== Large ribosomal subunit protein uL10y (RPP0B), Arabidopsis thaliana ==

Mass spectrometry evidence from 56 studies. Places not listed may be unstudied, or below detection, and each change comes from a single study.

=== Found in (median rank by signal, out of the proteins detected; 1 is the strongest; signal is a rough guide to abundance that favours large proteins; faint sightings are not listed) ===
  embryo	rank 40 of 1900 (1 study)
  mature pollen	rank 140 of 3700 (1 study)
  whole plant	rank 230 of 7700 (2 studies, 140 to 320)
  seedling	rank 190 of 3900 (16 studies, middle half 120 to 420)
  leaf trichomes	rank 110 of 940 (1 study)
  seed	rank 260 of 4600 (2 studies, 140 to 370)
  rosette	rank 200 of 2700 (4 studies, 150 to 1400)
  seedling (Arabidopsis thaliana with Actinacidiphila cocklensis)	rank 200 of 2400 (1 study)
  seedling (Arabidopsis thaliana with Actinacidiphila bryophytorum)	rank 210 of 2400 (1 study)
  root	rank 420 of 5700 (6 studies, 42 to 660)
  leaf	rank 370 of 2500 (11 studies, middle half 160 to 650)
  leaf epidermis	rank 460 of 3700 (1 study)
  leaf epidermis (Arabidopsis thaliana with Fusarium graminearum)	rank 460 of 3600 (1 study)
  shoot	rank 570 of 4400 (5 studies, 39 to 750)

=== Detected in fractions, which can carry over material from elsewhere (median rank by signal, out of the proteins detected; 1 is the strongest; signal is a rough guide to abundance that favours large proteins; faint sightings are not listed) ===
  seed, monosomes	rank 96 of 6300 (1 study)
  cultured cells, clathrin-coated vesicles	rank 83 of 3400 (1 study)
  cell suspension culture, soluble fraction	rank 120 of 6000 (1 study)
  inflorescence, nuclei-enriched extract	rank 93 of 3200 (1 study)
  leaf, cell wall	rank 210 of 2300 (1 study)
  pollen, mitochondria	rank 190 of 880 (1 study)
  seed, polysomes	rank 480 of 5300 (1 study)
  leaf, Golgi apparatus	rank 180 of 730 (1 study)
  shoot, thylakoids	rank 380 of 2600 (1 study)
  root, plasma membrane	rank 510 of 4800 (1 study)
  leaf, membranes	rank 310 of 1500 (1 study)
  cotyledon, soluble fraction	rank 360 of 1800 (1 study)

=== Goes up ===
  shoots of Arabidopsis thaliana seedlings | 48 h phosphate resupply vs continued phosphate starvation | 2.1x (n=4)

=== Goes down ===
  seedlings of Arabidopsis thaliana Col-0 | 150 mM NaCl for 2 days vs untreated, in Col-0 | 1.8x (n=3)

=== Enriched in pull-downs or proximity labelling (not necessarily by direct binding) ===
  m7GTP cap pull-downs from whole eif4e1 knockout Arabidopsis thaliana plants vs blank agarose bead pull-downs from whole eif4e1 knockout Arabidopsis thaliana plants | m7GTP cap pull-down vs blank agarose bead control, TuMV-infected | quantified only in KO TuMV cap (n=2)

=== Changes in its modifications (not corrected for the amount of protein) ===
  S305 phosphorylation (Q42112): Arabidopsis thaliana suspension cell cultures | phosphate vs phosphite | 4.9x lower (n=3)